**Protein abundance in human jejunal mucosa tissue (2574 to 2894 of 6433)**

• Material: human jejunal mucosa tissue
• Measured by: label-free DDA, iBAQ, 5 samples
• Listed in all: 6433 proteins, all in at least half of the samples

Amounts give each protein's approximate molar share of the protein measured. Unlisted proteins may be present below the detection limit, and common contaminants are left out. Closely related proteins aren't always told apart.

Rank	Gene	Accession	Protein name	Abundance (ppm)	Seen in
2574	NUP155	O75694	Nuclear pore complex protein Nup155	24	5/5
2575	MAPK14	Q16539	Mitogen-activated protein kinase 14	24	5/5
2576	RPRD1B	Q9NQG5	Regulation of nuclear pre-mRNA domain-containing protein 1B	24	5/5
2577	MACROD1	Q9BQ69	ADP-ribose glycohydrolase MACROD1	24	5/5
2578	GALNT1	Q10472	Polypeptide N-acetylgalactosaminyltransferase 1	24	4/5
2579	CDK1	P06493	Cyclin-dependent kinase 1	24	4/5
2580	NUDT2	P50583	Bis(5'-nucleosyl)-tetraphosphatase [asymmetrical]	24	5/5
2581	GLOD5	A6NK44	Glyoxalase domain-containing protein 5	24	5/5
2582	OXCT1	P55809	Succinyl-CoA:3-ketoacid coenzyme A transferase 1, mitochondrial	24	5/5
2583	CTSH	P09668	Pro-cathepsin H	24	5/5
2584	NT5C3A	Q9H0P0	Cytosolic 5'-nucleotidase 3A	23	5/5
2585	Arglu1	Q3UL36	Arginine and glutamate-rich protein 1	23	4/5
2586	PPIC	P45877	Peptidyl-prolyl cis-trans isomerase C	23	5/5
2587	NIF3L1	Q9GZT8	NIF3-like protein 1	23	5/5
2588	PGM3	O95394	Phosphoacetylglucosamine mutase	23	5/5
2589	UMPS	P11172	Uridine 5'-monophosphate synthase	23	5/5
2590	GK2	Q14410	Glycerol kinase 2	23	4/5
2591	TXNDC15	Q96J42	Thioredoxin domain-containing protein 15	23	4/5
2592	KIF13B	Q9NQT8	Kinesin-like protein KIF13B	23	5/5
2593	B3GNT8	Q7Z7M8	UDP-GlcNAc:betaGal beta-1,3-N-acetylglucosaminyltransferase 8	23	4/5
2594	DPY30	Q9C005	Protein dpy-30 homolog	23	5/5
2595	PPP1R8	Q12972	Nuclear inhibitor of protein phosphatase 1	23	5/5
2596	Gphn	Q8BUV3	Gephyrin	23	5/5
2597	SLC43A2	Q8N370	Large neutral amino acids transporter small subunit 4	23	5/5
2598	USP7	Q93009	Ubiquitin carboxyl-terminal hydrolase 7	23	5/5
2599	ADSL	P30566	Adenylosuccinate lyase	23	5/5
2600	SFXN4	Q6P4A7	Sideroflexin-4	23	5/5
2601	MRPS10	P82664	Small ribosomal subunit protein uS10m	23	5/5
2602	PPIL3	Q9H2H8	Peptidyl-prolyl cis-trans isomerase-like 3	23	4/5
2603	IRF3	Q14653	Interferon regulatory factor 3	23	5/5
2604	NISCH	Q9Y2I1	Nischarin	23	5/5
2605	ELOVL7	A1L3X0	Very long chain fatty acid elongase 7	23	4/5
2606	OAS3	Q9Y6K5	2'-5'-oligoadenylate synthase 3	23	5/5
2607	AP3B1	O00203	AP-3 complex subunit beta-1	23	5/5
2608	SNX9	Q9Y5X1	Sorting nexin-9	23	5/5
2609	C1QB	P02746	Complement C1q subcomponent subunit B	23	5/5
2610	Napg	Q9CWZ7	Gamma-soluble NSF attachment protein	23	5/5
2611	UFSP2	Q9NUQ7	Ufm1-specific protease 2	23	5/5
2612	PREB	Q9HCU5	Guanine nucleotide-exchange factor SEC12	23	5/5
2613	TMEM119	Q4V9L6	Transmembrane protein 119	23	4/5
2614	Scoc	Q78YZ6	Short coiled-coil protein	23	3/5
2615	HPGDS	O60760	Hematopoietic prostaglandin D synthase	23	4/5
2616	PDHX	O00330	Pyruvate dehydrogenase protein X component, mitochondrial	23	5/5
2617	XRN2	Q9H0D6	5'-3' exoribonuclease 2	23	5/5
2618	EXOC3L2	Q2M3D2	Exocyst complex component 3-like protein 2	23	4/5
2619	PSMD7	P51665	26S proteasome non-ATPase regulatory subunit 7	23	5/5
2620	MRPL54	Q6P161	Large ribosomal subunit protein mL54	23	5/5
2621	Nudt3	Q9JI46	Diphosphoinositol polyphosphate phosphohydrolase 1	23	5/5
2622	Tmem11	Q8BK08	Transmembrane protein 11, mitochondrial	23	5/5
2623	AFDN	P55196	Afadin	23	5/5
2624	PIGT	Q969N2	GPI-anchor transamidase component PIGT	23	4/5
2625	EIF4G2	P78344	Eukaryotic translation initiation factor 4 gamma 2	23	5/5
2626	PLPP6	Q8IY26	Polyisoprenoid diphosphate/phosphate phosphohydrolase PLPP6	23	4/5
2627	PPP3CA	Q08209	Protein phosphatase 3 catalytic subunit alpha	23	5/5
2628	LRCH4	O75427	Leucine-rich repeat and calponin homology domain-containing protein 4	23	4/5
2629	GNG5	P63218	Guanine nucleotide-binding protein G(I)/G(S)/G(O) subunit gamma-5	23	4/5
2630	COMMD1	Q8N668	COMM domain-containing protein 1	23	5/5
2631	MYORG	Q6NSJ0	Myogenesis-regulating glycosidase	22	4/5
2632	KPNA6	O60684	Importin subunit alpha-7	22	5/5
2633	NAXD	Q8IW45	ATP-dependent (S)-NAD(P)H-hydrate dehydratase	22	5/5
2634	GSKIP	Q9P0R6	GSK3B-interacting protein	22	5/5
2635	ELMOD2	Q8IZ81	ELMO domain-containing protein 2	22	5/5
2636	EMC3	Q9P0I2	ER membrane protein complex subunit 3	22	5/5
2637	SIGIRR	Q6IA17	Single Ig IL-1-related receptor	22	4/5
2638	SLC27A2	O14975	Long-chain fatty acid transport protein 2	22	5/5
2639	PLA2G2A	P14555	Phospholipase A2, membrane associated	22	5/5
2640	RCN2	Q14257	Reticulocalbin-2	22	5/5
2641	LUZP1	Q86V48	Leucine zipper protein 1	22	5/5
2642	ITIH1	P19827	Inter-alpha-trypsin inhibitor heavy chain H1	22	5/5
2643	AGPS	O00116	Alkyldihydroxyacetonephosphate synthase, peroxisomal	22	5/5
2644	FUNDC2	Q9BWH2	FUN14 domain-containing protein 2	22	5/5
2645	GBA1	P04062	Lysosomal acid glucosylceramidase	22	5/5
2646	HSP90AB4P	Q58FF6	Putative heat shock protein HSP 90-beta 4	22	4/5
2647	PRPSAP1	Q14558	Phosphoribosyl pyrophosphate synthase-associated protein 1	22	5/5
2648	LTBP4	Q8N2S1	Latent-transforming growth factor beta-binding protein 4	22	5/5
2649	PPP1R14D	Q9NXH3	Protein phosphatase 1 regulatory subunit 14D	22	4/5
2650	HLA-DMB	P28068	HLA class II histocompatibility antigen, DM beta chain	22	5/5
2651	APPL2	Q8NEU8	DCC-interacting protein 13-beta	22	5/5
2652	Camk2g	Q923T9	Calcium/calmodulin-dependent protein kinase type II subunit gamma	22	5/5
2653	GNG7	O60262	Guanine nucleotide-binding protein G(I)/G(S)/G(O) subunit gamma-7	22	5/5
2654	SLC13A2	Q13183	Solute carrier family 13 member 2	22	5/5
2655	SH3GLB2	Q9NR46	Endophilin-B2	22	5/5
2656	MYD88	Q99836	Myeloid differentiation primary response protein MyD88	22	5/5
2657	GBF1	Q92538	Golgi-specific brefeldin A-resistance guanine nucleotide exchange factor 1	22	5/5
2658	PITPNB	P48739	Phosphatidylinositol transfer protein beta isoform	22	5/5
2659	G3BP2	Q9UN86	Ras GTPase-activating protein-binding protein 2	22	5/5
2660	MMAA	Q8IVH4	Methylmalonic aciduria type A protein, mitochondrial	22	5/5
2661	GPS1	Q13098	COP9 signalosome complex subunit 1	22	5/5
2662	STAU1	O95793	Double-stranded RNA-binding protein Staufen homolog 1	22	5/5
2663	TMX2	Q9Y320	Thioredoxin-related transmembrane protein 2	22	5/5
2664	ENY2	Q9NPA8	Transcription and mRNA export factor ENY2	22	5/5
2665	DNASE1	P24855	Deoxyribonuclease-1	22	4/5
2666	SZRD1	Q7Z422	SUZ RNA-binding domain-containing	22	4/5
2667	UBQLN2	Q9UHD9	Ubiquilin-2	22	5/5
2668	NID2	Q14112	Nidogen-2	22	5/5
2669	AMT	P48728	Aminomethyltransferase, mitochondrial	22	5/5
2670	PTPRH	Q9HD43	Receptor-type tyrosine-protein phosphatase H	22	4/5
2671	TBCB	Q99426	Tubulin-folding cofactor B	21	5/5
2672	UNC45A	Q9H3U1	Protein unc-45 homolog A	21	5/5
2673	ABI3	Q9P2A4	ABI gene family member 3	21	4/5
2674	CHMP4A	Q9BY43	Charged multivesicular body protein 4a	21	5/5
2675	TRAM1	Q15629	Translocating chain-associated membrane protein 1	21	4/5
2676	S100A8	P05109	Protein S100-A8	21	5/5
2677	TIMM8A	O60220	Mitochondrial import inner membrane translocase subunit Tim8 A	21	5/5
2678	MRPL33	O75394	Large ribosomal subunit protein bL33m	21	4/5
2679	COPS5	Q92905	COP9 signalosome complex subunit 5	21	5/5
2680	BRI3BP	Q8WY22	BRI3-binding protein	21	4/5
2681	GOLIM4	O00461	Golgi integral membrane protein 4	21	5/5
2682	CUL3	Q13618	Cullin-3	21	5/5
2683	YIPF2	Q9BWQ6	Protein YIPF2	21	4/5
2684	AIF1	P55008	Allograft inflammatory factor 1	21	5/5
2685	ITPKA	P23677	Inositol-trisphosphate 3-kinase A	21	5/5
2686	UAP1	Q16222	UDP-N-acetylhexosamine pyrophosphorylase	21	5/5
2687	PPP6R3	Q5H9R7	Serine/threonine-protein phosphatase 6 regulatory subunit 3	21	5/5
2688	Rraga/Rragb	Q80X95	Ras-related GTP-binding protein A	21	5/5
2689	EMC2	Q15006	ER membrane protein complex subunit 2	21	5/5
2690	PPTC7	Q8NI37	Protein phosphatase PTC7 homolog	21	3/5
2691	MRPS27	Q92552	Small ribosomal subunit protein mS27	21	5/5
2692	Luc7l3	Q5SUF2	Luc7-like protein 3	21	5/5
2693	NCEH1	Q6PIU2	Neutral cholesterol ester hydrolase 1	21	5/5
2694	DNAJC5	Q9H3Z4	DnaJ homolog subfamily C member 5	21	5/5
2695	RAB9A	P51151	Ras-related protein Rab-9A	21	5/5
2696	GALNT3	Q14435	Polypeptide N-acetylgalactosaminyltransferase 3	21	5/5
2697	ANG	P03950	Angiogenin	21	5/5
2698	DDX19A	Q9NUU7	ATP-dependent RNA helicase DDX19A	21	5/5
2699	BACC1	Q8IXM2	BPTF-associated chromatin complex component 1	21	4/5
2700	CLUH	O75153	Clustered mitochondria protein homolog	21	5/5
2701	SPINT2	O43291	Kunitz-type protease inhibitor 2	21	3/5
2702	HCCS	P53701	Holocytochrome c-type synthase	21	5/5
2703	LPCAT2	Q7L5N7	Lysophosphatidylcholine acyltransferase 2	21	5/5
2704	NUMB	P49757	Protein numb homolog	21	5/5
2705	CASP10	Q92851	Caspase-10	21	5/5
2706	MFN2	O95140	Mitofusin-2	21	5/5
2707	PPP6C	O00743	Serine/threonine-protein phosphatase 6 catalytic subunit	21	5/5
2708	LSM14A	Q8ND56	Protein LSM14 homolog A	21	5/5
2709	NPM3	O75607	Nucleoplasmin-3	21	4/5
2710	TPRN	Q4KMQ1	Taperin	21	4/5
2711	CARM1	Q86X55	Histone-arginine methyltransferase CARM1	21	5/5
2712	ICAM3	P32942	Intercellular adhesion molecule 3	21	5/5
2713	IYD	Q6PHW0	Iodotyrosine deiodinase 1	21	5/5
2714	ALCAM	Q13740	CD166 antigen	21	5/5
2715	DCK	P27707	Deoxycytidine kinase	21	5/5
2716	SUN2	Q9UH99	SUN domain-containing protein 2	21	5/5
2717	ARHGEF1	Q92888	Rho guanine nucleotide exchange factor 1	21	5/5
2718	GLIPR2	Q9H4G4	Golgi-associated plant pathogenesis-related protein 1	21	5/5
2719	SLC5A4	Q9NY91	Probable glucose sensor protein SLC5A4	21	5/5
2720	ATXN10	Q9UBB4	Ataxin-10	20	5/5
2721	BTF3	P20290	Transcription factor BTF3	20	5/5
2722	ESPN	B1AK53	Espin	20	5/5
2723	MTX1	Q13505	Metaxin-1	20	5/5
2724	PPM1G	O15355	Protein phosphatase 1G	20	5/5
2725	CHDH	Q8NE62	Choline dehydrogenase, mitochondrial	20	5/5
2726	SUMO1	P63165	Small ubiquitin-related modifier 1	20	5/5
2727	CIDEB	Q9UHD4	Lipid transferase CIDEB	20	5/5
2728	DDI2	Q5TDH0	Protein DDI1 homolog 2	20	5/5
2729	SCYL1	Q96KG9	N-terminal kinase-like protein	20	5/5
2730	SURF1	Q15526	Surfeit locus protein 1	20	5/5
2731	CPQ	Q9Y646	Carboxypeptidase Q	20	5/5
2732	OAS1	P00973	2'-5'-oligoadenylate synthase 1	20	4/5
2733	SRP68	Q9UHB9	Signal recognition particle subunit SRP68	20	5/5
2734	PIP4K2C	Q8TBX8	Phosphatidylinositol 5-phosphate 4-kinase type-2 gamma	20	5/5
2735	EIF2A	Q9BY44	Eukaryotic translation initiation factor 2A	20	5/5
2736	RAVER1	Q8IY67	Ribonucleoprotein PTB-binding 1	20	5/5
2737	UBXN6	Q9BZV1	UBX domain-containing protein 6	20	5/5
2738	ADAR	P55265	Double-stranded RNA-specific adenosine deaminase	20	5/5
2739	PTPRC	P08575	Receptor-type tyrosine-protein phosphatase C	20	5/5
2740	SERPINB9	P50453	Serpin B9	20	5/5
2741	DENR	O43583	Density-regulated protein	20	5/5
2742	LAMA5	O15230	Laminin subunit alpha-5	20	5/5
2743	DCTN4	Q9UJW0	Dynactin subunit 4	20	5/5
2744	SNX5	Q9Y5X3	Sorting nexin-5	20	5/5
2745	PARP4	Q9UKK3	Protein mono-ADP-ribosyltransferase PARP4	20	5/5
2746	SRP19	P09132	Signal recognition particle 19 kDa protein	20	4/5
2747	UBE2Z	Q9H832	Ubiquitin-conjugating enzyme E2 Z	20	5/5
2748	TMEM177	Q53S58	Transmembrane protein 177	20	4/5
2749	AP5B1	Q2VPB7	AP-5 complex subunit beta-1	20	4/5
2750	HDHD2	Q9H0R4	Haloacid dehalogenase-like hydrolase domain-containing protein 2	20	5/5
2751	PTBP3	O95758	Polypyrimidine tract-binding protein 3	20	5/5
2752	ITM2B	Q9Y287	Integral membrane protein 2B	20	5/5
2753	EIF3I	Q13347	Eukaryotic translation initiation factor 3 subunit I	20	5/5
2754	RABIF	P47224	Guanine nucleotide exchange factor MSS4	20	5/5
2755	AP1G2	O75843	AP-1 complex subunit gamma-like 2	20	5/5
2756	GPRC5A	Q8NFJ5	Retinoic acid-induced protein 3	20	5/5
2757	UAP1L1	Q3KQV9	UDP-N-acetylhexosamine pyrophosphorylase-like protein 1	20	4/5
2758	TMC4	Q7Z404	Voltage-gated chloride channel TMC4	20	4/5
2759	ADO	Q96SZ5	2-aminoethanethiol dioxygenase	20	4/5
2760	AP3D1	O14617	AP-3 complex subunit delta-1	20	5/5
2761	UFD1	Q92890	Ubiquitin recognition factor in ER-associated degradation protein 1	20	5/5
2762	LMF2	Q9BU23	Lipase maturation factor 2	20	4/5
2763	ABHD3	Q8WU67	Phospholipase ABHD3	20	5/5
2764	UQCC1	Q9NVA1	Ubiquinol-cytochrome c reductase complex assembly factor 1	20	4/5
2765	ENO2	P09104	Gamma-enolase	20	5/5
2766	RABL6	Q3YEC7	Rab-like protein 6	20	5/5
2767	HSBP1	O75506	Heat shock factor-binding protein 1	20	5/5
2768	SEPSECS	Q9HD40	O-phosphoseryl-tRNA(Sec) selenium transferase	20	5/5
2769	ANP32B	Q92688	Acidic leucine-rich nuclear phosphoprotein 32 family member B	20	5/5
2770	ANKFY1	Q9P2R3	Rabankyrin-5	20	5/5
2771	TRIO	O75962	Triple functional domain protein	20	5/5
2772	SCLY	Q96I15	Selenocysteine lyase	19	5/5
2773	SIRT5	Q9NXA8	NAD-dependent protein deacylase sirtuin-5, mitochondrial	19	5/5
2774	FXN	Q16595	Frataxin, mitochondrial	19	5/5
2775	IPO4	Q8TEX9	Importin-4	19	5/5
2776	ZNRF2	Q8NHG8	E3 ubiquitin-protein ligase ZNRF2	19	5/5
2777	FSCN1	Q16658	Fascin	19	5/5
2778	MRPS22	P82650	Small ribosomal subunit protein mS22	19	5/5
2779	GOLGA2	Q08379	Golgin subfamily A member 2	19	5/5
2780	CEACAM5	P06731	Cell adhesion molecule CEACAM5	19	5/5
2781	SPON1	Q9HCB6	Spondin-1	19	5/5
2782	TRMT10C	Q7L0Y3	tRNA methyltransferase 10 homolog C	19	5/5
2783	PAPSS2	O95340	Bifunctional 3'-phosphoadenosine 5'-phosphosulfate synthase 2	19	5/5
2784	RAB4A	P20338	Ras-related protein Rab-4A	19	4/5
2785	SUPT16H	Q9Y5B9	FACT complex subunit SPT16	19	5/5
2786	KTN1	Q86UP2	Kinectin	19	5/5
2787	NUB1	Q9Y5A7	NEDD8 ultimate buster 1	19	5/5
2788	CFD	P00746	Complement factor D	19	5/5
2789	MIEF1	L0R8F8	Mitochondrial ribosome and complex I assembly factor AltMIEF1	19	4/5
2790	OARD1	Q9Y530	ADP-ribose glycohydrolase OARD1	19	5/5
2791	DKC1	O60832	H/ACA ribonucleoprotein complex subunit DKC1	19	5/5
2792	COMMD4	Q9H0A8	COMM domain-containing protein 4	19	5/5
2793	RBP4	P02753	Retinol-binding protein 4	19	4/5
2794	RILP	Q96NA2	Rab-interacting lysosomal protein	19	5/5
2795	MTA2	O94776	Metastasis-associated protein MTA2	19	5/5
2796	MRPS9	P82933	Small ribosomal subunit protein uS9m	19	5/5
2797	MRPL52	Q86TS9	Large ribosomal subunit protein mL52	19	4/5
2798	SMAP	O00193	Small acidic protein	19	4/5
2799	PLEKHF1	Q96S99	Pleckstrin homology domain-containing family F member 1	19	4/5
2800	ABCF1	Q8NE71	ATP-binding cassette sub-family F member 1	19	5/5
2801	TMEM45B	Q96B21	Transmembrane protein 45B	19	3/5
2802	P3h4	Q8K2B0	Endoplasmic reticulum protein SC65	19	4/5
2803	CIAPIN1	Q6FI81	Anamorsin	19	5/5
2804	SNX15	Q9NRS6	Sorting nexin-15	19	4/5
2805	NPLOC4	Q8TAT6	Nuclear protein localization protein 4 homolog	19	5/5
2806	HMGN5	P82970	High mobility group nucleosome-binding domain-containing protein 5	19	5/5
2807	NOL3	O60936	Nucleolar protein 3	19	4/5
2808	ARPIN	Q7Z6K5	Arpin	19	5/5
2809	TMEM236	Q5W0B7	Transmembrane protein 236	19	5/5
2810	ABCB1	P08183	ATP-dependent translocase ABCB1	19	5/5
2811	G6PC1	P35575	Glucose-6-phosphatase catalytic subunit 1	19	5/5
2812	SULT1E1	P49888	Sulfotransferase 1E1	19	5/5
2813	PIR	O00625	Pirin	19	5/5
2814	TSR2	Q969E8	Pre-rRNA-processing protein TSR2 homolog	19	4/5
2815	BCAP31	P51572	B-cell receptor-associated protein 31	19	5/5
2816	CYP2D6/CYP2D7	P10635	Cytochrome P450 2D6	19	4/5
2817	ABCG2	Q9UNQ0	Broad substrate specificity ATP-binding cassette transporter ABCG2	19	5/5
2818	FLOT1	O75955	Flotillin-1	19	5/5
2819	POLR2M	Q6EEV4	DNA-directed RNA polymerase II subunit GRINL1A, isoforms 4/5	19	3/5
2820	NASP	P49321	Nuclear autoantigenic sperm protein	19	5/5
2821	B3GALT5	Q9Y2C3	Beta-1,3-galactosyltransferase 5	19	5/5
2822	PPP5C	P53041	Serine/threonine-protein phosphatase 5	18	5/5
2823	MRPL24	Q96A35	Large ribosomal subunit protein uL24m	18	4/5
2824	NUP210	Q8TEM1	Nuclear pore membrane glycoprotein 210	18	5/5
2825	TFAM	Q00059	Transcription factor A, mitochondrial	18	5/5
2826	EEA1	Q15075	Early endosome antigen 1	18	5/5
2827	Polr2l	P62876	DNA-directed RNA polymerases I, II, and III subunit RPABC5	18	4/5
2828	AMPD2	Q01433	AMP deaminase 2	18	5/5
2829	MRPL16	Q9NX20	Large ribosomal subunit protein uL16m	18	4/5
2830	TMEM82	A0PJX8	Transmembrane protein 82	18	3/5
2831	NUDT16L1	Q9BRJ7	Tudor-interacting repair regulator protein	18	5/5
2832	CHMP4C	Q96CF2	Charged multivesicular body protein 4c	18	5/5
2833	ZC3H15	Q8WU90	Zinc finger CCCH domain-containing protein 15	18	5/5
2834	PLD3	Q8IV08	5'-3' exonuclease PLD3	18	4/5
2835	ECSIT	Q9BQ95	Evolutionarily conserved signaling intermediate in Toll pathway, mitochondrial	18	5/5
2836	AGRN	O00468	Agrin	18	5/5
2837	GNAQ	P50148	Guanine nucleotide-binding protein G(q) subunit alpha	18	5/5
2838	MED1	Q15648	Mediator of RNA polymerase II transcription subunit 1	18	5/5
2839	SYK	P43405	Tyrosine-protein kinase SYK	18	5/5
2840	WDR5	P61964	WD repeat-containing protein 5	18	5/5
2841	PRR15L	Q9BU68	Proline-rich protein 15-like protein	18	4/5
2842	CNPY3	Q9BT09	Protein canopy homolog 3	18	5/5
2843	PLVAP	Q9BX97	Plasmalemma vesicle-associated protein	18	5/5
2844	PTRH2	Q9Y3E5	Peptidyl-tRNA hydrolase 2, mitochondrial	18	5/5
2845	A1CF	Q9NQ94	APOBEC1 complementation factor	18	5/5
2846	LRP1	Q07954	Prolow-density lipoprotein receptor-related protein 1	18	5/5
2847	TPR	P12270	Nucleoprotein TPR	18	5/5
2848	TMEM120A	Q9BXJ8	Transmembrane protein 120A	18	5/5
2849	ADAM10	O14672	Disintegrin and metalloproteinase domain-containing protein 10	18	5/5
2850	GUCY1A1	Q02108	Guanylate cyclase soluble subunit alpha-1	18	4/5
2851	HGS	O14964	Hepatocyte growth factor-regulated tyrosine kinase substrate	18	5/5
2852	ATP13A1	Q9HD20	Endoplasmic reticulum transmembrane helix translocase	18	5/5
2853	NT5C2	P49902	Cytosolic purine 5'-nucleotidase	18	5/5
2854	BASP1	P80723	Brain acid soluble protein 1	18	5/5
2855	THRAP3	Q9Y2W1	Thyroid hormone receptor-associated protein 3	18	5/5
2856	TSNAX	Q99598	Translin-associated protein X	18	5/5
2857	THOC6	Q86W42	THO complex subunit 6	18	4/5
2858	GMPR2	Q9P2T1	GMP reductase 2	18	5/5
2859	ITGA2	P17301	Integrin alpha-2	18	5/5
2860	STX5	Q13190	Syntaxin-5	18	5/5
2861	CSNK2A2	P19784	Casein kinase II subunit alpha'	18	5/5
2862	WIPF2	Q8TF74	WAS/WASL-interacting protein family member 2	18	5/5
2863	IDI1	Q13907	Isopentenyl-diphosphate Delta-isomerase 1	18	5/5
2864	GNS	P15586	N-acetylglucosamine-6-sulfatase	18	5/5
2865	Polr2g	P62488	DNA-directed RNA polymerase II subunit RPB7	18	5/5
2866	CES3	Q6UWW8	Carboxylesterase 3	18	5/5
2867	CEACAM1	P13688	Cell adhesion molecule CEACAM1	18	5/5
2868	TBRG4	Q969Z0	FAST kinase domain-containing protein 4	18	5/5
2869	CBR4	Q8N4T8	3-oxoacyl-[acyl-carrier-protein] reductase	18	5/5
2870	SRM	P19623	Spermidine synthase	18	5/5
2871	THYN1	Q9P016	Thymocyte nuclear protein 1	18	5/5
2872	ERGIC2	Q96RQ1	Endoplasmic reticulum-Golgi intermediate compartment protein 2	18	5/5
2873	RIPK3	Q9Y572	Receptor-interacting serine/threonine-protein kinase 3	18	5/5
2874	MRPS18B	Q9Y676	Small ribosomal subunit protein mS40	18	5/5
2875	QPCTL	Q9NXS2	Glutaminyl-peptide cyclotransferase-like protein	18	3/5
2876	WARS2	Q9UGM6	Tryptophan--tRNA ligase, mitochondrial	18	5/5
2877	LRRC19	Q9H756	Leucine-rich repeat-containing protein 19	18	5/5
2878	RHEB	Q15382	GTP-binding protein Rheb	18	5/5
2879	AKR1C1	Q04828	Aldo-keto reductase family 1 member C1	18	5/5
2880	VPS52	Q8N1B4	Vacuolar protein sorting-associated protein 52 homolog	18	5/5
2881	XPO7	Q9UIA9	Exportin-7	18	5/5
2882	PEX14	O75381	Peroxisomal membrane protein PEX14	18	5/5
2883	LYPLA2	O95372	Acyl-protein thioesterase 2	18	5/5
2884	RASAL3	Q86YV0	RAS protein activator like-3	18	4/5
2885	KPNA4	O00629	Importin subunit alpha-3	17	5/5
2886	ARRB1	P49407	Beta-arrestin-1	17	5/5
2887	ACTL6A	O96019	Actin-like protein 6A	17	5/5
2888	IGF2BP2	Q9Y6M1	Insulin-like growth factor 2 mRNA-binding protein 2	17	5/5
2889	MRPS33	Q9Y291	Small ribosomal subunit protein mS33	17	4/5
2890	ARMC1	Q9NVT9	Armadillo repeat-containing protein 1	17	5/5
2891	VAC14	Q08AM6	Protein VAC14 homolog	17	5/5
2892	SDR16C5	Q8N3Y7	Epidermal retinol dehydrogenase 2	17	5/5
2893	EIF2B5	Q13144	Translation initiation factor eIF2B subunit epsilon	17	5/5
2894	NMI	Q13287	N-myc-interactor	17	5/5